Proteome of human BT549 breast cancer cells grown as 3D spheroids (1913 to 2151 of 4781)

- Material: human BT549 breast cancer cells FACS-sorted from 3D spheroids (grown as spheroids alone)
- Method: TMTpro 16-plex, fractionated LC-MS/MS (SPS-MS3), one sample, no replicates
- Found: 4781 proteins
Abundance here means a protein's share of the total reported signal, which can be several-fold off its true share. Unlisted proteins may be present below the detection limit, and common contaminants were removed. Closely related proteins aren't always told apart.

1913. RPL39P5 Putative ribosomal protein eL39-like 5 — 92 ppm
1914. CAMK1D Calcium/calmodulin-dependent protein kinase type 1D — 92 ppm
1915. SEC13 Protein SEC13 homolog — 92 ppm
1916. PDCD6 Programmed cell death protein 6 — 92 ppm
1917. BIN1 Myc box-dependent-interacting protein 1 — 92 ppm
1918. POFUT2 GDP-fucose protein O-fucosyltransferase 2 — 92 ppm
1919. DCTN4 Dynactin subunit 4 — 92 ppm
1920. MLPH Melanophilin — 92 ppm
1921. NELFB Negative elongation factor B — 92 ppm
1922. PBLD Phenazine biosynthesis-like domain-containing protein — 91 ppm
1923. GTF2B Transcription initiation factor IIB — 91 ppm
1924. ATG7 Ubiquitin-like modifier-activating enzyme ATG7 — 91 ppm
1925. KIF2C Kinesin-like protein KIF2C — 91 ppm
1926. CLPB Mitochondrial disaggregase — 91 ppm
1927. VPS36 Vacuolar protein-sorting-associated protein 36 — 91 ppm
1928. HMGB2 High mobility group protein B2 — 91 ppm
1929. CDC42BPB Serine/threonine-protein kinase MRCK beta — 91 ppm
1930. MRRF Ribosome-recycling factor, mitochondrial — 91 ppm
1931. PPIF Peptidyl-prolyl cis-trans isomerase F, mitochondrial — 90 ppm
1932. CCDC93 Coiled-coil domain-containing protein 93 — 90 ppm
1933. METTL14 N(6)-adenosine-methyltransferase non-catalytic subunit METTL14 — 90 ppm
1934. DHPS Deoxyhypusine synthase — 90 ppm
1935. PFDN2 Prefoldin subunit 2 — 90 ppm
1936. MRPL19 Large ribosomal subunit protein bL19m — 90 ppm
1937. MGAT1 Alpha-1,3-mannosyl-glycoprotein 2-beta-N-acetylglucosaminyltransferase — 90 ppm
1938. ARF6 ADP-ribosylation factor 6 — 90 ppm
1939. OSGEP tRNA N6-adenosine threonylcarbamoyltransferase — 90 ppm
1940. DCUN1D1 DCN1-like protein 1 — 90 ppm
1941. H1-10 Histone H1.10 — 90 ppm
1942. ABI2 Abl interactor 2 — 90 ppm
1943. MDC1 Mediator of DNA damage checkpoint protein 1 — 90 ppm
1944. PDS5B Sister chromatid cohesion protein PDS5 homolog B — 90 ppm
1945. PLPBP Pyridoxal phosphate homeostasis protein — 89 ppm
1946. GAR1 H/ACA ribonucleoprotein complex subunit 1 — 89 ppm
1947. ELMO2 Engulfment and cell motility protein 2 — 89 ppm
1948. TMEM263 Transmembrane protein 263 — 89 ppm
1949. SH3BP1 SH3 domain-binding protein 1 — 89 ppm
1950. GNE Bifunctional UDP-N-acetylglucosamine 2-epimerase/N-acetylmannosamine kinase — 89 ppm
1951. ZC3H14 Zinc finger CCCH domain-containing protein 14 — 89 ppm
1952. TBK1 Serine/threonine-protein kinase TBK1 — 89 ppm
1953. EEF1E1 Eukaryotic translation elongation factor 1 epsilon-1 — 88 ppm
1954. USP11 Ubiquitin carboxyl-terminal hydrolase 11 — 88 ppm
1955. HLA-B HLA class I histocompatibility antigen, B alpha chain — 88 ppm
1956. DDX54 ATP-dependent RNA helicase DDX54 — 88 ppm
1957. NDRG3 Protein NDRG3 — 88 ppm
1958. CHMP5 Charged multivesicular body protein 5 — 88 ppm
1959. DAXX Death domain-associated protein 6 — 88 ppm
1960. TBRG4 FAST kinase domain-containing protein 4 — 88 ppm
1961. PRIM2 DNA primase large subunit — 88 ppm
1962. SMNDC1 Survival of motor neuron-related-splicing factor 30 — 88 ppm
1963. SNRPC U1 small nuclear ribonucleoprotein C — 88 ppm
1964. PRKCA Protein kinase C alpha type — 88 ppm
1965. DDX24 ATP-dependent RNA helicase DDX24 — 87 ppm
1966. ISYNA1 Inositol-3-phosphate synthase 1 — 87 ppm
1967. CCDC22 Coiled-coil domain-containing protein 22 — 87 ppm
1968. NXN Nucleoredoxin — 87 ppm
1969. BCCIP BRCA2 and CDKN1A-interacting protein — 87 ppm
1970. MAPRE2 Microtubule-associated protein RP/EB family member 2 — 87 ppm
1971. CHAMP1 Chromosome alignment-maintaining phosphoprotein 1 — 87 ppm
1972. TPD52 Tumor protein D52 — 87 ppm
1973. SYNM Synemin — 87 ppm
1974. CAVIN3 Caveolae-associated protein 3 — 87 ppm
1975. NIFK MKI67 FHA domain-interacting nucleolar phosphoprotein — 87 ppm
1976. ARL1 ADP-ribosylation factor-like protein 1 — 87 ppm
1977. CLPX ATP-dependent clpX-like chaperone, mitochondrial — 87 ppm
1978. GLT8D1 Glycosyltransferase 8 domain-containing protein 1 — 87 ppm
1979. GCLC Glutamate--cysteine ligase catalytic subunit — 86 ppm
1980. MBD3 Methyl-CpG-binding domain protein 3 — 86 ppm
1981. BCAR3 Breast cancer anti-estrogen resistance protein 3 — 86 ppm
1982. FNBP4 Formin-binding protein 4 — 86 ppm
1983. IGF2BP3 Insulin-like growth factor 2 mRNA-binding protein 3 — 86 ppm
1984. PKN2 Serine/threonine-protein kinase N2 — 86 ppm
1985. GSDME Gasdermin-E — 86 ppm
1986. TRIR Telomerase RNA component interacting RNase — 86 ppm
1987. CRIP2 Cysteine-rich protein 2 — 86 ppm
1988. MCCC1 Methylcrotonoyl-CoA carboxylase subunit alpha, mitochondrial — 86 ppm
1989. DBT Lipoamide acyltransferase component of branched-chain alpha-keto acid dehydrogenase complex, mitochondrial — 86 ppm
1990. SUGP1 SURP and G-patch domain-containing protein 1 — 86 ppm
1991. SNTB2 Beta-2-syntrophin — 86 ppm
1992. UBE4A Ubiquitin conjugation factor E4 A — 85 ppm
1993. EPN2 Epsin-2 — 85 ppm
1994. DDX47 Probable ATP-dependent RNA helicase DDX47 — 85 ppm
1995. IFIT1 Antiviral innate immune response effector IFIT1 — 85 ppm
1996. CZIB CXXC motif containing zinc binding protein — 85 ppm
1997. BRAF Serine/threonine-protein kinase B-raf — 85 ppm
1998. FYCO1 FYVE and coiled-coil domain-containing protein 1 — 85 ppm
1999. NOB1 RNA-binding protein NOB1 — 85 ppm
2000. ITPK1 Inositol-tetrakisphosphate 1-kinase — 85 ppm
2001. DHX29 ATP-dependent RNA helicase DHX29 — 85 ppm
2002. EXOC3 Exocyst complex component 3 — 85 ppm
2003. GATD3 Glutamine amidotransferase-like class 1 domain-containing protein 3, mitochondrial — 85 ppm
2004. ELOB Elongin-B — 85 ppm
2005. FAU Ubiquitin-like FUBI-ribosomal protein eS30 fusion protein — 84 ppm
2006. PIK3R4 Phosphoinositide 3-kinase regulatory subunit 4 — 84 ppm
2007. SMARCD2 SWI/SNF-related matrix-associated actin-dependent regulator of chromatin subfamily D member 2 — 84 ppm
2008. MAPK3 Mitogen-activated protein kinase 3 — 84 ppm
2009. FN3K Fructosamine-3-kinase — 84 ppm
2010. DCPS m7GpppX diphosphatase — 84 ppm
2011. METTL16 RNA N(6)-adenosine-methyltransferase METTL16 — 84 ppm
2012. GPX1 Glutathione peroxidase 1 — 84 ppm
2013. PDE1C Dual specificity calcium/calmodulin-dependent 3',5'-cyclic nucleotide phosphodiesterase 1C — 84 ppm
2014. SREK1 Splicing regulatory glutamine/lysine-rich protein 1 — 84 ppm
2015. WDR3 WD repeat-containing protein 3 — 84 ppm
2016. AATF Protein AATF — 84 ppm
2017. RBM15 RNA-binding protein 15 — 84 ppm
2018. UEVLD Ubiquitin-conjugating enzyme E2 variant 3 — 84 ppm
2019. BAG3 BAG family molecular chaperone regulator 3 — 84 ppm
2020. HIP1 Huntingtin-interacting protein 1 — 84 ppm
2021. MYEF2 Myelin expression factor 2 — 84 ppm
2022. RAB10 Ras-related protein Rab-10 — 84 ppm
2023. RBM47 RNA-binding protein 47 — 84 ppm
2024. CFDP1 Craniofacial development protein 1 — 84 ppm
2025. MYL9 Myosin regulatory light polypeptide 9 — 84 ppm
2026. CAMK2G Calcium/calmodulin-dependent protein kinase type II subunit gamma — 83 ppm
2027. PARVA Alpha-parvin — 83 ppm
2028. CFAP20 Cilia- and flagella-associated protein 20 — 83 ppm
2029. TIGAR Fructose-2,6-bisphosphatase TIGAR — 83 ppm
2030. TACC2 Transforming acidic coiled-coil-containing protein 2 — 83 ppm
2031. HSPA1L Heat shock 70 kDa protein 1-like — 83 ppm
2032. RAB8A Ras-related protein Rab-8A — 83 ppm
2033. USP4 Ubiquitin carboxyl-terminal hydrolase 4 — 83 ppm
2034. IMPA1 Inositol monophosphatase 1 — 83 ppm
2035. MRPS31 Small ribosomal subunit protein mS31 — 83 ppm
2036. TAX1BP3 Tax1-binding protein 3 — 83 ppm
2037. LDLR Low-density lipoprotein receptor — 83 ppm
2038. TBCC Tubulin-specific chaperone C — 83 ppm
2039. KGD4 Alpha-ketoglutarate dehydrogenase component 4 — 83 ppm
2040. UBXN7 UBX domain-containing protein 7 — 83 ppm
2041. PHACTR4 Phosphatase and actin regulator 4 — 83 ppm
2042. ITPA Inosine triphosphate pyrophosphatase — 82 ppm
2043. WDR36 WD repeat-containing protein 36 — 82 ppm
2044. FOXK1 Forkhead box protein K1 — 82 ppm
2045. PYM1 Partner of Y14 and mago — 82 ppm
2046. SP100 Nuclear autoantigen Sp-100 — 82 ppm
2047. FTL Ferritin light chain — 82 ppm
2048. IFI16 Gamma-interferon-inducible protein 16 — 82 ppm
2049. COPS3 COP9 signalosome complex subunit 3 — 82 ppm
2050. CASK Peripheral plasma membrane protein CASK — 82 ppm
2051. IAH1 Isoamyl acetate-hydrolyzing esterase 1 homolog — 82 ppm
2052. ARHGAP17 Rho GTPase-activating protein 17 — 82 ppm
2053. MRPS7 Small ribosomal subunit protein uS7m — 81 ppm
2054. DDX18 ATP-dependent RNA helicase DDX18 — 81 ppm
2055. ILKAP Integrin-linked kinase-associated serine/threonine phosphatase 2C — 81 ppm
2056. PPP6C Serine/threonine-protein phosphatase 6 catalytic subunit — 81 ppm
2057. AAAS Aladin — 81 ppm
2058. MTMR6 Phosphatidylinositol-3,5-bisphosphate 3-phosphatase MTMR6 — 81 ppm
2059. ADSL Adenylosuccinate lyase — 81 ppm
2060. ANKRD28 Serine/threonine-protein phosphatase 6 regulatory ankyrin repeat subunit A — 81 ppm
2061. AMOT Angiomotin — 81 ppm
2062. CSRP2 Cysteine and glycine-rich protein 2 — 81 ppm
2063. CHMP3 Charged multivesicular body protein 3 — 81 ppm
2064. TRAPPC3 Trafficking protein particle complex subunit 3 — 81 ppm
2065. CRYZL1 Quinone oxidoreductase-like protein 1 — 80 ppm
2066. GOLGA1 Golgin subfamily A member 1 — 80 ppm
2067. CEP41 Centrosomal protein of 41 kDa — 80 ppm
2068. IDI1 Isopentenyl-diphosphate Delta-isomerase 1 — 80 ppm
2069. HNRNPLL Heterogeneous nuclear ribonucleoprotein L-like — 80 ppm
2070. PPIG Peptidyl-prolyl cis-trans isomerase G — 80 ppm
2071. MEPCE 7SK snRNA methylphosphate capping enzyme — 80 ppm
2072. INTS3 Integrator complex subunit 3 — 80 ppm
2073. LSM14B Protein LSM14 homolog B — 80 ppm
2074. GATAD2B Transcriptional repressor p66-beta — 80 ppm
2075. SEC24A Protein transport protein Sec24A — 80 ppm
2076. POP1 Ribonucleases P/MRP protein subunit POP1 — 80 ppm
2077. ACTC1 Actin, alpha cardiac muscle 1 — 79 ppm
2078. CLU Clusterin — 79 ppm
2079. SKP1 S-phase kinase-associated protein 1 — 79 ppm
2080. USP19 Ubiquitin carboxyl-terminal hydrolase 19 — 79 ppm
2081. FN1 Fibronectin — 79 ppm
2082. CSRP1 Cysteine and glycine-rich protein 1 — 79 ppm
2083. PPP4R2 Serine/threonine-protein phosphatase 4 regulatory subunit 2 — 79 ppm
2084. LSM2 U6 snRNA-associated Sm-like protein LSm2 — 79 ppm
2085. CHMP4B Charged multivesicular body protein 4b — 79 ppm
2086. ATP6V1G1 V-type proton ATPase subunit G 1 — 78 ppm
2087. TEX10 Testis-expressed protein 10 — 78 ppm
2088. DDX39A ATP-dependent RNA helicase DDX39A — 78 ppm
2089. TRIM33 E3 ubiquitin-protein ligase TRIM33 — 78 ppm
2090. NFS1 Cysteine desulfurase — 78 ppm
2091. PRKACB cAMP-dependent protein kinase catalytic subunit beta — 78 ppm
2092. CIAO1 Probable cytosolic iron-sulfur protein assembly protein CIAO1 — 78 ppm
2093. EPS8L2 Epidermal growth factor receptor kinase substrate 8-like protein 2 — 78 ppm
2094. CLNS1A Methylosome subunit pICln — 78 ppm
2095. IREB2 Iron-responsive element-binding protein 2 — 78 ppm
2096. DAP3 Small ribosomal subunit protein mS29 — 78 ppm
2097. WDR12 Ribosome biogenesis protein WDR12 — 78 ppm
2098. ITPRID2 Protein ITPRID2 — 78 ppm
2099. EFL1 Elongation factor-like GTPase 1 — 78 ppm
2100. GADD45GIP1 Large ribosomal subunit protein mL64 — 77 ppm
2101. SYTL4 Synaptotagmin-like protein 4 — 77 ppm
2102. BRIX1 Ribosome biogenesis protein BRX1 homolog — 77 ppm
2103. HSPA14 Heat shock 70 kDa protein 14 — 77 ppm
2104. HIP1R Huntingtin-interacting protein 1-related protein — 77 ppm
2105. CMBL Carboxymethylenebutenolidase homolog — 77 ppm
2106. SLTM SAFB-like transcription modulator — 77 ppm
2107. SFSWAP Splicing factor, suppressor of white-apricot homolog — 77 ppm
2108. DLGAP4 Disks large-associated protein 4 — 77 ppm
2109. POLR2L DNA-directed RNA polymerases I, II, and III subunit RPABC5 — 77 ppm
2110. AAR2 Protein AAR2 homolog — 77 ppm
2111. PHAX Phosphorylated adapter RNA export protein — 77 ppm
2112. CYFIP2 Cytoplasmic FMR1-interacting protein 2 — 77 ppm
2113. EIF4E2 Eukaryotic translation initiation factor 4E type 2 — 77 ppm
2114. PTCD3 Small ribosomal subunit protein mS39 — 77 ppm
2115. HP1BP3 Heterochromatin protein 1-binding protein 3 — 76 ppm
2116. RNF214 RING finger protein 214 — 76 ppm
2117. CALCOCO1 Calcium-binding and coiled-coil domain-containing protein 1 — 76 ppm
2118. METTL3 N(6)-adenosine-methyltransferase catalytic subunit METTL3 — 76 ppm
2119. CARMIL1 F-actin-uncapping protein LRRC16A — 76 ppm
2120. PSMB8 Proteasome subunit beta type-8 — 76 ppm
2121. MRPL15 Large ribosomal subunit protein uL15m — 76 ppm
2122. CDC123 Translation initiation factor eIF2 assembly protein — 76 ppm
2123. TIMM13 Mitochondrial import inner membrane translocase subunit Tim13 — 76 ppm
2124. WBP2 WW domain-binding protein 2 — 76 ppm
2125. EPS15L1 Epidermal growth factor receptor substrate 15-like 1 — 76 ppm
2126. ARHGAP18 Rho GTPase-activating protein 18 — 76 ppm
2127. CWC15 Spliceosome-associated protein CWC15 homolog — 75 ppm
2128. IGFBP7 Insulin-like growth factor-binding protein 7 — 75 ppm
2129. HMGCL Hydroxymethylglutaryl-CoA lyase, mitochondrial — 75 ppm
2130. SPTBN4 Spectrin beta chain, non-erythrocytic 4 — 75 ppm
2131. NCOR2 Nuclear receptor corepressor 2 — 75 ppm
2132. RRAS Ras-related protein R-Ras — 75 ppm
2133. UBE2H Ubiquitin-conjugating enzyme E2 H — 75 ppm
2134. EHMT2 Histone-lysine N-methyltransferase EHMT2 — 75 ppm
2135. SRPRA Signal recognition particle receptor subunit alpha — 75 ppm
2136. PNPO Pyridoxine-5'-phosphate oxidase — 74 ppm
2137. MAD2L1 Mitotic spindle assembly checkpoint protein MAD2A — 74 ppm
2138. CDKN2A Cyclin-dependent kinase inhibitor 2A — 74 ppm
2139. COMMD3-BMI1 COMMD3-BMI1 readthrough — 74 ppm
2140. LAMTOR1 Ragulator complex protein LAMTOR1 — 74 ppm
2141. PIP4K2A Phosphatidylinositol 5-phosphate 4-kinase type-2 alpha — 74 ppm
2142. WDR5 WD repeat-containing protein 5 — 74 ppm
2143. BOD1L1 Biorientation of chromosomes in cell division protein 1-like 1 — 74 ppm
2144. TRIP12 E3 ubiquitin-protein ligase TRIP12 — 74 ppm
2145. STK4 Serine/threonine-protein kinase 4 — 74 ppm
2146. GTF3C4 General transcription factor 3C polypeptide 4 — 74 ppm
2147. PPID Peptidyl-prolyl cis-trans isomerase D — 74 ppm
2148. EIF2B2 Translation initiation factor eIF2B subunit beta — 74 ppm
2149. TUBGCP2 Gamma-tubulin complex component 2 — 74 ppm
2150. SUDS3 Sin3 histone deacetylase corepressor complex component SDS3 — 73 ppm
2151. PMM1 Phosphomannomutase 1 — 73 ppm